Title: LOC107049046 (60S ribosomal protein L17), Gallus gallus

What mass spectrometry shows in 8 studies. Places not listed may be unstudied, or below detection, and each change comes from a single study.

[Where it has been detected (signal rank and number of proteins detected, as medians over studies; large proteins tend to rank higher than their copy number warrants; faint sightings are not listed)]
midbrain: #170 of 5800 (1 study)
chondrogenic micromass culture: #200 of 5900 (1 study)
DT40 cells: #170 of 4100 (1 study)
bursa of Fabricius (Gallus gallus with Reticuloendotheliosis virus): #250 of 5600 (1 study)
liver: #320 of 5300 (1 study)
embryonic fibroblasts: #280 of 2300 (1 study)
brain: #980 of 6300 (1 study)

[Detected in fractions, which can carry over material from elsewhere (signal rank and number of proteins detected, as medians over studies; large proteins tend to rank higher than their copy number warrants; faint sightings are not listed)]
DT40 cells, chromatin: #540 of 4200 (1 study)

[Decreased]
chondrogenic micromass cultures from chicken embryonic limb bud chondroprogenitor cells; day 15 vs day 1 of chondrogenic culture: 1.9× (n=3)
chondrogenic micromass cultures from chicken embryonic limb bud chondroprogenitor cells; day 6 vs day 1 of chondrogenic culture: 1.9× (n=3)

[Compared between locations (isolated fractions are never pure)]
Gallus gallus embryo cells; migrasomes (collagen) vs cell body: 2.5× higher (n=3)